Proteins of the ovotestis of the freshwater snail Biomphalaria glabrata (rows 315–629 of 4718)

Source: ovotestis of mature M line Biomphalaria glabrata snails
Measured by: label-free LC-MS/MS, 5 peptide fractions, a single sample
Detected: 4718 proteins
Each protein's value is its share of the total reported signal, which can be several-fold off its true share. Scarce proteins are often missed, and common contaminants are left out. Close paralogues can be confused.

| id | protein | abundance (ppm) |
| --- | --- | --- |
| 106067751 | beta-glucosidase | 580 |
| 106063450 | Mitochondrial-processing peptidase subunit beta | 580 |
| 106075158 | Uncharacterized protein | 580 |
| A0A2C9K229 | Cytochrome c domain-containing protein | 580 |
| 106070685 | Peptidylprolyl isomerase | 580 |
| 106052907 | Uncharacterized protein | 570 |
| 106077334 | 40S ribosomal protein S6 | 570 |
| A0A2C9KDZ6 | Cysteinylglycine-S-conjugate dipeptidase | 570 |
| 106058328 | Vitellogenin domain-containing protein | 570 |
| A0A2C9K292 | Probable enoyl-CoA hydratase, mitochondrial | 570 |
| 106055352 | Ribosome receptor lysine/proline rich domain-containing protein | 570 |
| 106060635 | Dye-decolorizing peroxidase YfeX-like | 560 |
| 106052443 | Cathepsin L | 560 |
| 106054037 | RuvB-like helicase | 560 |
| 106052619 | Aldo_ket_red domain-containing protein | 560 |
| 106053401 | CCT-gamma | 560 |
| 106073199 | Proteasome subunit alpha type | 560 |
| 106073423 | Ribosomal protein | 550 |
| 106058972 | Peptidase_M24 domain-containing protein | 550 |
| 106064013 | Asl1-like glycosyl hydrolase catalytic domain-containing protein | 550 |
| A0A2C9JL40 | LIM zinc-binding domain-containing protein | 550 |
| 106050195 | Arginine kinase | 540 |
| A0A2C9M4K8 | Caprin-1_dimer domain-containing protein | 540 |
| 106066113 | Dolichyl-diphosphooligosaccharide--protein glycosyltransferase 48 kDa subunit | 540 |
| 106062984 | Uncharacterized protein LOC106062984 | 540 |
| 106068281 | Alanine--tRNA ligase | 540 |
| 106069542 | TCTP domain-containing protein | 540 |
| 106056765 | PHB domain-containing protein | 540 |
| 106054315 | Thioredoxin domain-containing protein | 530 |
| 106063487 | NAD(P)-bd_dom domain-containing protein | 530 |
| 106074666 | PITH domain-containing protein | 530 |
| I3VFR1 | ATP synthase subunit O, mitochondrial | 530 |
| 106080309 | K Homology domain-containing protein | 530 |
| 106077482 | Rab6 | 530 |
| 106080126 | RNA helicase | 520 |
| A0A2C9JUR1 | Acetyltransferase component of pyruvate dehydrogenase complex | 520 |
| Prx4 | Peroxiredoxin 4 | 520 |
| A0A2C9LIM7 | Uncharacterized protein LOC106070261 isoform X2 | 520 |
| 106072400 | Prohibitin | 520 |
| 106056911 | S10_plectin domain-containing protein | 520 |
| A0A2C9JM51 | Septin-7 | 520 |
| 106072727 | Prohibitin | 520 |
| 106055560 | TIP120 domain-containing protein | 520 |
| 106066745 | Glutamate dehydrogenase | 520 |
| A0A2C9JJX3 | AAA domain-containing protein | 520 |
| 106070536 | 5-aminoimidazole-4-carboxamide ribonucleotide formyltransferase | 520 |
| 106071006 | Vinculin | 510 |
| 106056571 | 3-hydroxyacyl-CoA dehydrogenase type-2 | 510 |
| 106074131 | Cytochrome c oxidase polypeptide Va | 510 |
| 106066014 | SMB domain-containing protein | 510 |
| A0A2C9JVS9 | 10-formyltetrahydrofolate dehydrogenase | 510 |
| 106077935 | 3-ketoacyl-CoA thiolase, mitochondrial | 500 |
| 106054431 | Troponin I-like isoform X3 | 500 |
| A0A2C9JFU0 | Ribosomal_L18e/L15P domain-containing protein | 500 |
| 106076625 | 40S ribosomal protein S18 | 500 |
| A0A2C9KG29 | Alpha-N-acetylglucosaminidase | 500 |
| 106056462 | Glutamine amidotransferase type-2 domain-containing protein | 500 |
| 106078495 | Tubulin alpha chain | 500 |
| 106072308 | FAA_hydrolase domain-containing protein | 500 |
| A0A2C9JKV3 | ATP-citrate synthase | 500 |
| 106054731 | Ubiquitin carboxyl-terminal hydrolase 7 | 500 |
| 106068484 | Phosphoglucomutase-2 | 500 |
| 106073026 | Importin N-terminal domain-containing protein | 490 |
| CTSB | Cathepsin B preproprotein | 490 |
| 106073991 | Ornithine--oxo-acid aminotransferase | 490 |
| 106064103 | EF1_GNE domain-containing protein | 490 |
| A0A2C9JKI2 | Uncharacterized protein | 490 |
| 106079144 | LAM_G_DOMAIN domain-containing protein | 490 |
| 106059908 | Pyruvate dehydrogenase E1 component subunit alpha | 490 |
| 106053189 | FAD-binding PCMH-type domain-containing protein | 490 |
| 106065111 | 26S proteasome non-ATPase regulatory subunit 1 | 480 |
| A0A2C9JX13 | 60S ribosomal protein L13 | 480 |
| 106072101 | Peptidase M13 C-terminal domain-containing protein | 480 |
| 106060287 | 26S proteasome non-ATPase regulatory subunit 2 | 480 |
| 106069523 | Coatomer subunit alpha | 470 |
| 106064332 | EF-hand domain-containing protein | 470 |
| A0A2C9KM83 | 60S ribosomal protein L9 | 470 |
| 106058362 | Arginine kinase | 470 |
| Q5DL76 | Cellulase domain-containing protein | 470 |
| 106057702 | 26S proteasome beta 1 subunit | 470 |
| 106051207 | AIR carboxylase | 470 |
| 106065905 | 26S proteasome alpha 2 subunit | 470 |
| 106051462 | Cation_ATPase_N domain-containing protein | 460 |
| 106068787 | Actin-related protein 3-A | 460 |
| 106056649 | Cellulase domain-containing protein | 460 |
| 106061169 | AAA domain-containing protein | 460 |
| A7L9T5 | Galectin | 460 |
| 106067572 | Aminotran_1_2 domain-containing protein | 460 |
| 106069165 | L-proline trans-4-hydroxylase-like | 460 |
| 106061701 | 26S proteasome alpha 4 subunit | 460 |
| 106052357 | Small nuclear ribonucleoprotein G | 460 |
| 106073694 | Proteasome subunit beta | 450 |
| 106071841 | Calcium-transporting ATPase | 450 |
| 106057428 | Triosephosphate isomerase | 450 |
| 106078378 | T-complex protein 1 subunit gamma | 450 |
| 106066765 | RNA helicase | 450 |
| 106074271 | Glyco_hydro_38N domain-containing protein | 450 |
| 106078981 | DUF4139 domain-containing protein | 450 |
| 106057060 | ANK_REP_REGION domain-containing protein | 450 |
| A0A2C9JVD5 | TAR DNA-binding protein 43 | 450 |
| 106051569 | 10 kDa heat shock protein, mitochondrial | 450 |
| A0A2C9JT21 | AAA domain-containing protein | 450 |
| 106051791 | Diadenosine tetraphosphate synthetase | 450 |
| 106053765 | Tubulin domain-containing protein | 440 |
| 106075191 | 60S ribosomal protein L7a | 440 |
| 106050210 | Globin | 440 |
| 106053544 | Ferritin | 440 |
| 106060430 | KY-like immunoglobulin-like domain-containing protein | 440 |
| 106063345 | Cytochrome b-c1 complex subunit Rieske, mitochondrial | 440 |
| 106054741 | Ras-related protein Rab-11B-like | 440 |
| A0A2C9L1F4 | Amidase domain-containing protein | 440 |
| 106053823 | PBPe domain-containing protein | 430 |
| A0A2C9K080 | F-actin-capping protein subunit beta | 430 |
| 106069876 | Laminin subunit gamma-1 | 430 |
| A0A2C9K093 | CYTOSOL_AP domain-containing protein | 430 |
| 106068953 | Actin, cytoplasmic | 430 |
| 106051843 | 60S ribosomal protein L23 | 430 |
| 106079496 | Calponin-homology (CH) domain-containing protein | 430 |
| 106066837 | Fumarate hydratase | 420 |
| 106066203 | Prolyl-tRNA synthetase | 420 |
| 106060636 | Ras GTPase-activating protein-binding protein 2 | 420 |
| 106061603 | RRM domain-containing protein | 420 |
| A0A2C9JMW4 | Isocitrate dehydrogenase | 420 |
| A0A2C9K8C8 | AMP_N domain-containing protein | 420 |
| 106057065 | C-1-tetrahydrofolate synthase, cytoplasmic | 420 |
| 106066476 | Glucose-methanol-choline oxidoreductase N-terminal domain-containing protein | 420 |
| 106053622 | TPR_REGION domain-containing protein | 410 |
| 106074568 | Na(+)/H(+) exchange regulatory cofactor NHE-RF1-like | 410 |
| A0A2C9JYE1 | FERM domain-containing protein | 410 |
| 106066408 | Sex-lethal | 410 |
| A0A2C9JTT3 | Proteasome subunit beta | 400 |
| 106070259 | Fn3_like domain-containing protein | 400 |
| 106068107 | Flotillin C-terminal domain-containing protein | 400 |
| 106078432 | GTP-binding nuclear protein | 400 |
| 106079164 | Epimerase domain-containing protein | 400 |
| 106056419 | S-adenosylmethionine synthase | 400 |
| 106077658 | 60S ribosomal protein L14 | 400 |
| 106056653 | CBM2 domain-containing protein | 390 |
| 106071969 | Asparagine--tRNA ligase | 390 |
| 106055466 | Thioredoxin domain-containing protein | 390 |
| 106070028 | Hemocytin | 390 |
| 106052152 | Glutathione S-transferase omega | 390 |
| A0A2C9KRM9 | RRM domain-containing protein | 390 |
| 106056850 | Serine--pyruvate aminotransferase | 390 |
| 106055189 | Uncharacterized protein | 390 |
| A0A2C9K8K2 | NTR domain-containing protein | 390 |
| A0A2C9JLZ6 | phosphoglycerate dehydrogenase | 390 |
| A0A2C9JTJ2 | RRM domain-containing protein | 390 |
| 106078669 | Dye-decolorizing peroxidase YfeX-like isoform X1 | 390 |
| A0A2C9JZX3 | Winged helix-turn-helix domain-containing protein | 390 |
| 106056277 | (S)-3-amino-2-methylpropionate transaminase | 380 |
| A0A182Z2B6 | PPM-type phosphatase domain-containing protein | 380 |
| 106061901 | Cellulase | 380 |
| 106067123 | NADH dehydrogenase [ubiquinone] iron-sulfur protein 3, mitochondrial | 380 |
| 106078587 | Arginine kinase | 380 |
| A0A2C9JJY2 | PX domain-containing protein | 380 |
| 106060215 | Hydroxyacyl-coenzyme A dehydrogenase, mitochondrial | 380 |
| A0A2C9JJ86 | GDP-D-mannose dehydratase | 380 |
| 106064762 | Eukaryotic translation initiation factor 3 subunit B | 380 |
| 106074753 | Uncharacterized protein | 380 |
| 106076146 | RuvB-like helicase | 380 |
| 106057272 | Obg-like ATPase 1 | 380 |
| 106077924 | MSP domain-containing protein | 380 |
| A0A2C9K2L0 | Uncharacterized protein | 380 |
| 106072866 | PALP domain-containing protein | 370 |
| 106054133 | Methylglutaconyl-CoA hydratase, mitochondrial-like | 370 |
| 106073430 | Lambda-crystallin homolog | 370 |
| 106070945 | Protein SET-like | 370 |
| A0A2C9JPR8 | Heterogeneous nuclear ribonucleoprotein K-like isoform X3 | 370 |
| 106054744 | Actin-modulator | 370 |
| 106053948 | Aspartate--tRNA ligase, cytoplasmic | 370 |
| 106062901 | Succinyl-CoA:3-ketoacid-coenzyme A transferase | 370 |
| 106068280 | Tubulin beta chain | 370 |
| 106062000 | Chitinase | 370 |
| 106062895 | Succinyl-CoA:3-ketoacid-coenzyme A transferase | 370 |
| 106074016 | Eukaryotic translation initiation factor 5A | 370 |
| 106078458 | TPR_REGION domain-containing protein | 370 |
| 106076704 | Epimerase domain-containing protein | 360 |
| 106061883 | Arp2/3 complex 41 kDa subunit | 360 |
| 106061235 | MPN domain-containing protein | 360 |
| 106066036 | Dimethylargininase | 360 |
| 106065979 | Electron transfer flavoprotein subunit alpha | 360 |
| 106054229 | DJ-1_PfpI domain-containing protein | 360 |
| 106053445 | Ig-like domain-containing protein | 360 |
| 106053918 | Proteasome subunit beta | 360 |
| 106069827 | C1q domain-containing protein | 360 |
| 106062246 | Elongin-C | 360 |
| A0A2C9K957 | F5/8 type C domain-containing protein | 360 |
| 106052208 | Septin-type G domain-containing protein | 360 |
| 106073919 | Aamy domain-containing protein | 350 |
| 106057032 | Phytanoyl-CoA dioxygenase | 350 |
| 106057904 | Delta-aminolevulinic acid dehydratase | 350 |
| 106061708 | Phosphagen kinase C-terminal domain-containing protein | 350 |
| 106060087 | Galectin | 350 |
| A0A2C9JD89 | Inosine-5-monophosphate dehydrogenase | 350 |
| 106070303 | Glutaminyl-tRNA synthetase | 350 |
| 106064913 | Sodium/potassium-transporting ATPase subunit beta | 350 |
| 106077794 | 60S ribosomal protein L17 | 350 |
| A0A2C9KZ03 | Dehydrogenase/reductase SDR family member 6 | 350 |
| 106056330 | 40S ribosomal protein S14 | 350 |
| A0A2C9MAN7 | Peptidase_M3 domain-containing protein | 350 |
| 106055209 | RNA helicase | 350 |
| 106059832 | Tubulin alpha chain | 350 |
| 106058440 | ADP-ribosylation factor | 340 |
| A0A2C9KHU1 | SHNi-TPR domain-containing protein | 340 |
| 106057173 | Collagen IV NC1 domain-containing protein | 340 |
| 106057208 | Uncharacterized protein | 340 |
| 106060720 | ATP synthase subunit gamma | 340 |
| 106057133 | Tr-type G domain-containing protein | 340 |
| 106065397 | Coatomer subunit beta | 340 |
| 106070939 | Argininosuccinate synthase | 340 |
| A0A2C9KIV7 | 40S ribosomal protein S17 | 340 |
| 106054801 | Endoglucanase | 340 |
| 106057906 | Inosine-guanosine phosphorylase | 340 |
| 106054950 | 3-hydroxyisobutyrate dehydrogenase | 340 |
| 106058951 | Coatomer subunit gamma | 340 |
| 106075886 | Microtubule-associated protein RP/EB family member 1 | 330 |
| A0A2C9K3L5 | Glucose-6-phosphate 1-dehydrogenase | 330 |
| 106068942 | Cytochrome b-c1 complex subunit Rieske, mitochondrial | 330 |
| 106065939 | 4-hydroxyphenylpyruvate dioxygenase | 330 |
| 106054406 | AP-2 complex subunit alpha | 330 |
| 106051258 | dipeptidyl-peptidase III | 330 |
| A0A2C9JYZ3 | Eukaryotic translation initiation factor 3 subunit A | 330 |
| 106076185 | ATP synthase subunit b | 330 |
| 106058632 | Alanine--glyoxylate aminotransferase 2, mitochondrial | 330 |
| 106055433 | AMPK1_CBM domain-containing protein | 330 |
| A0A2C9JJD2 | Far upstream element-binding protein 2-like isoform X1 | 330 |
| 106068312 | Clustered mitochondria protein homolog | 330 |
| 106060056 | 6-phosphofructokinase | 330 |
| 106079427 | AAA domain-containing protein | 330 |
| 106054022 | Isoleucyl-tRNA synthetase | 330 |
| pspk | Pspk protein | 320 |
| 106066105 | Ribosomal_S7 domain-containing protein | 320 |
| A0A2C9K7Z2 | non-specific serine/threonine protein kinase | 320 |
| 106061707 | 26S proteasome non-ATPase regulatory subunit 13 | 320 |
| 106058282 | Phosphoglycerate mutase | 320 |
| 106057657 | Enoyl-CoA hydratase | 320 |
| 106062653 | Aldedh domain-containing protein | 320 |
| 106062539 | LolA-like domain-containing protein | 320 |
| 106060917 | Glucosidase 2 subunit beta | 320 |
| 106071831 | Lysyl-tRNA synthetase | 320 |
| 106072939 | Single-stranded DNA-binding protein, mitochondrial | 320 |
| 106053992 | NAC-A/B domain-containing protein | 320 |
| 106052455 | Transgelin | 320 |
| 106051153 | Aspartyl aminopeptidase | 310 |
| 106068971 | Endothelin-converting enzyme 1 | 310 |
| 106065006 | Thioredoxin | 310 |
| 106069273 | Actin-related protein 2 | 310 |
| 106053625 | Ferritin | 310 |
| 106065454 | Aspartate carbamoyltransferase | 310 |
| 106051136 | Long-chain specific acyl-CoA dehydrogenase, mitochondrial | 310 |
| 106073096 | Protein disulfide-isomerase | 310 |
| 106057369 | Alpha-galactosidase | 310 |
| 106064334 | UDP-glucose 4-epimerase | 310 |
| A0A2C9KQR9 | SAP domain-containing protein | 310 |
| 106056227 | J domain-containing protein | 310 |
| A0A2C9JM92 | Haloacid dehalogenase-like hydrolase domain-containing 5 | 310 |
| 106063407 | small monomeric GTPase | 310 |
| 106058686 | Tyrosine--tRNA ligase | 310 |
| A0A2C9K4J3 | 40S ribosomal protein S25 | 310 |
| A0A2C9K1A8 | P-type domain-containing protein | 310 |
| A0A2C9JZ99 | Serine/threonine-protein phosphatase 2A 65 kDa regulatory subunit A alpha isoform-like isoform X2 | 310 |
| A0A2C9KMA4 | RRM domain-containing protein | 310 |
| 106067121 | Ribosomal_L23eN domain-containing protein | 310 |
| 106056247 | Serine hydroxymethyltransferase | 310 |
| 106077445 | Uncharacterized oxidoreductase YjmC-like isoform X2 | 300 |
| 106077826 | Alpha-L-fucosidase | 300 |
| AChBP2 | Acetylcholine-binding protein type 2 | 300 |
| A0A182YTR3 | 1,2-dihydroxy-3-keto-5-methylthiopentene dioxygenase | 300 |
| 106058014 | Dipeptidyl peptidase 2 | 300 |
| 106069670 | PCI domain-containing protein | 300 |
| 106067172 | Gamma-cystathionase | 300 |
| A0A2C9K4J6 | Thymidine phosphorylase | 300 |
| 106069463 | beta-glucosidase | 300 |
| 106058501 | PCI domain-containing protein | 300 |
| 106054087 | WD_REPEATS_REGION domain-containing protein | 300 |
| 106079916 | Sema domain-containing protein | 300 |
| A0A2C9KAC5 | Ras GTPase-activating-like protein IQGAP1 | 300 |
| 106065027 | SCP2 domain-containing protein | 300 |
| A0A2C9KZL0 | NTR domain-containing protein | 300 |
| 106056378 | AMP-binding domain-containing protein | 290 |
| 106050490 | Cathepsin L | 290 |
| 106065829 | AAA domain-containing protein | 290 |
| 106071441 | V-type proton ATPase subunit E | 290 |
| 106052168 | Amine oxidase domain-containing protein | 290 |
| 106063830 | Alpha-L-fucosidase | 290 |
| 106058733 | Serine/threonine-protein phosphatase | 290 |
| 106053077 | Hypoxia up-regulated protein 1 | 290 |
| 106062416 | acetyl-CoA C-acyltransferase | 290 |
| A0A2C9LV39 | Microtubule-associated protein futsch | 290 |
| 106063078 | Laminin subunit beta-1-like | 290 |
| 106072737 | Endoglucanase | 290 |
| 106055083 | Beta-mannosidase | 290 |
| 106076070 | Transcription factor BTF3 | 290 |
| 106059859 | TOG domain-containing protein | 290 |
| 106057218 | Aldose 1-epimerase | 290 |
| A0A2C9JBD2 | Glutaredoxin domain-containing protein | 290 |
| 106069521 | Anaphase-promoting complex subunit 5 | 280 |
| A0A2C9KA95 | I/LWEQ domain-containing protein | 280 |
| 106068910 | Uroporphyrinogen decarboxylase | 280 |
| 106050916 | Galactosylceramidase | 280 |
| 106057376 | LAM_G_DOMAIN domain-containing protein | 280 |
| 106068470 | Complex I-49kD | 280 |
| 106071568 | Coproporphyrinogen oxidase | 280 |
| 106062032 | DUF1330 domain-containing protein | 280 |
| A0A2C9K2J7 | PKS_ER domain-containing protein | 280 |
| 106059139 | Coatomer subunit delta | 280 |
| 106056250 | Protein kinase domain-containing protein | 280 |
| 106060761 | UBC core domain-containing protein | 280 |
| 106062834 | Pept_C1 domain-containing protein | 280 |
| A0A2C9LTC4 | Vitellogenin domain-containing protein | 270 |
| 106068189 | UBC core domain-containing protein | 270 |
| 106057146 | Cation_ATPase_N domain-containing protein | 270 |
| 106062733 | Actin-related protein 2/3 complex subunit 5 | 270 |
| 106063579 | Palmitoyl-protein hydrolase 1 | 270 |